== Nucb1 Nucleobindin-1 in Rattus norvegicus ==

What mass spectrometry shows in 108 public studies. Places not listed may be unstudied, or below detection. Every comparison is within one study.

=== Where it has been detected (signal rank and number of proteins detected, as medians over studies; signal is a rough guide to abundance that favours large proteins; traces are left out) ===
• neurointermediate lobe of pituitary — #190 of 7400 (2 studies, 180 to 190)
• visual cortex — #160 of 1900 (1 study)
• hypothalamus — #33 of 77 (1 study)
• cerebrospinal fluid — #120 of 730 (2 studies, 90 to 150)
• cultured neuronal cells — #370 of 6300 (1 study)
• amygdala — #48 of 76 (1 study)
• kidney tubules — #490 of 5900 (1 study)
• glomerulus — #520 of 6200 (1 study)
• primitive heart tube — #560 of 7100 (1 study)
• right atrium — #570 of 5700 (1 study)
• C6 cells — #250 of 1100 (2 studies, 150 to 340)
• left atrium — #580 of 5600 (1 study)
• heart primordium — #700 of 7200 (1 study)
• atrial cardiomyocytes — #580 of 4400 (1 study)
• cortical neurons — #530 of 3300 (2 studies, 440 to 620)
• spleen — #500 of 2600 (1 study)
• cardiac fibroblasts — #520 of 2800 (1 study)
• astrocytes — #480 of 2200 (2 studies, 440 to 530)
• Sertoli cells — #700 of 4400 (1 study)
• cardiomyocytes — #630 of 3500 (4 studies, 630 to 820)
• INS-1E cells — #910 of 6300 (2 studies, 870 to 960)
• right ventricle — #670 of 3200 (2 studies, 440 to 910)
• PC12 cells — #730 of 3600 (3 studies, 630 to 1200)
• spermatids — #800 of 4200 (1 study)
• spermatocytes — #830 of 4300 (1 study)
• left ventricle — #950 of 5400 (1 study)
• R28 cells — #840 of 4200 (1 study)
• NR8383 macrophages — #490 of 1300 (1 study)
• bone marrow mesenchymal stromal cells — #1200 of 7300 (1 study)
• urine — #620 of 1900 (1 study)
• RCS cells — #840 of 3400 (1 study)
• bronchoalveolar lavage fluid — #490 of 1100 (1 study)
• colon — #640 of 1800 (1 study)
• thymus — #950 of 3800 (1 study)
• submandibular gland — #1100 of 4700 (1 study)
• heart — #1000 of 4200 (9 studies, middle half 850 to 1500)
• kidney — #1000 of 4000 (6 studies, 700 to 1200)
• lung — #1200 of 5100 (3 studies, 890 to 1200)
• INS-1 832/13 cells — #950 of 3200 (1 study)
• spinal dorsal horn — #690 of 1700 (1 study)
• periodontal ligament — #420 of 600 (1 study)
• cerebellum molecular layer — #1300 of 5100 (1 study)
• heart ventricle — #840 of 2100 (1 study)
• liver — #1100 of 3400 (11 studies, middle half 920 to 1300)
• ovary — #910 of 2400 (1 study)
• spinal cord — #1400 of 5500 (4 studies, 960 to 1700)
• oligodendrocyte precursor cells — #1100 of 3400 (1 study)
• cerebellar white matter — #1400 of 4900 (1 study)
• cardiomyocyte-neuron co-culture — #980 of 2500 (1 study)
• cochlea — #900 of 2000 (1 study)
• INS-1 cells — #1500 of 5000 (1 study)
• hippocampus — #1400 of 4400 (9 studies, middle half 1300 to 1500)
• medial amygdala — #1500 of 4500 (1 study)
• skeletal muscle — #1100 of 2600 (2 studies, 970 to 1200)
• frontal cortex — #1700 of 5800 (2 studies, 1000 to 2400)
• testis — #1300 of 3000 (4 studies, 980 to 1300)
• medial prefrontal cortex — #1500 of 4500 (1 study)
• nucleus accumbens — #1600 of 4600 (3 studies, 35 to 1600)
• prostate — #1500 of 3900 (1 study)
• primary hepatocytes — #1100 of 2200 (1 study)
• neocortex — #1500 of 3300 (1 study)
• heart left ventricle — #1500 of 3300 (4 studies, 420 to 2000)
• brain — #1500 of 3200 (7 studies, 1200 to 1800)
• lateral septum — #1700 of 3800 (1 study)
• trigeminal ganglion — #1900 of 4800 (1 study)
• NR8383 cells — #2000 of 3700 (2 studies, 660 to 3400)

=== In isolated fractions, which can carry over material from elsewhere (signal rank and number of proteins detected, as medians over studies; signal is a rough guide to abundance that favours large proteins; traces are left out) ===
• C6 cells, culture medium — #8 of 630 (1 study)
• cultured neuronal cells, culture medium — #63 of 2900 (1 study)
• cardiomyocytes, membranes and myofilaments — #58 of 1500 (1 study)
• PC12 cells, culture medium — #76 of 1600 (2 studies, 29 to 120)
• NR8383 macrophages, culture medium — #60 of 540 (1 study)
• neonatal ventricular myocytes, culture medium — #67 of 620 (1 study)
• NR8383 cells, culture medium — #65 of 450 (1 study)
• INS-1E cells, membranes — #500 of 9300 (1 study)
• liver, microsomes — #390 of 5400 (1 study)
• INS-1E cells, nucleus — #750 of 9300 (1 study)
• prefrontal cortex, synaptosomes — #360 of 1800 (1 study)
• right ventricle, mitochondria — #540 of 2500 (1 study)
• cultured neurons, membranes — #640 of 2300 (1 study)
• hippocampus, synaptoneurosomes — #840 of 3800 (1 study)
• L6 myoblasts, membranes — #1300 of 6200 (1 study)
• frontal cortex, synaptosomes — #1600 of 6700 (1 study)

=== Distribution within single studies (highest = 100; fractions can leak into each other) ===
• spleen 100, kidney 90, liver 77, heart 53, down to skeletal muscle 36
• fractions of INS-1E cells: nucleus 100, membranes 90, whole 50, cytoplasm 7

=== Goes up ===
• angiotumoroid (tumor cells plus microvascular fragments) vs tumor cell spheroid — angiotumoroids of primary rat breast tumor cells co-cultured with adipose-derived microvascular fragments in low-attachment culture vs spheroids of primary rat breast tumor cells grown in low-attachment culture — 1.6-fold (n=4)
• TNBS-induced ulcerative colitis vs untreated control — colon tissue of rats — 1.6-fold (n=3)

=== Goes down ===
• thapsigargin 200 nM (16 h) vs untreated — rat INS-1E insulinoma cells — 1.4-fold (n=2)
• thapsigargin 200 nM (24 h) vs untreated — rat INS-1E insulinoma cells — 1.5-fold (n=2)
• 7-day myotubes vs undifferentiated myoblasts — membrane-enriched fraction of rat L6 myoblast cell line differentiated into myotubes — 1.3-fold (n=3)
• pregnancy (day 18 of gestation) vs non-pregnant — liver of adult female Wistar rats — 1.5-fold (n=7)

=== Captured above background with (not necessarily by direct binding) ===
• UV crosslinking vs no UV, after pacSph labelling — streptavidin pull-downs of pacSph-labelled sphingolipid-protein complexes from Sgpl1-knockout rat Ins1E cells — 12-fold (n=4, technical repeats)

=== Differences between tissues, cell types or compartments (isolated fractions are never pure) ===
• synaptic vesicle fraction vs synaptosome fraction — Rattus norvegicus brain — 4.4-fold lower (n=3)
• defect callus with scaffold vs contralateral bone, non-diabetic rats, 21 days — femoral bone tissue of rats — 1.8-fold lower (n=4)
• defect callus with scaffold vs contralateral bone, diabetic rats, 21 days — femoral bone tissue of rats — 1.4-fold lower (n=4)
• cytoplasm vs total lysate — Rattus norvegicus INS-1E cells — 7.5-fold lower (n=3)
• nucleus vs total lysate — Rattus norvegicus INS-1E cells — 1.9-fold higher (n=3)
• kidney vs lung — Rattus norvegicus — 2.1-fold higher (n=8, technical repeats)
• left atrium vs left ventricle — heart tissue of rats — 1.7-fold higher (n=3)
• lung vs kidney — Rattus norvegicus — 1.8-fold lower (n=4)
• right atrium vs right ventricle — heart tissue of rats — 1.6-fold higher (n=3)
• leg muscle vs kidney — Rattus norvegicus — 1.7-fold lower (n=4)
• testis vs kidney — Rattus norvegicus — 1.6-fold lower (n=4)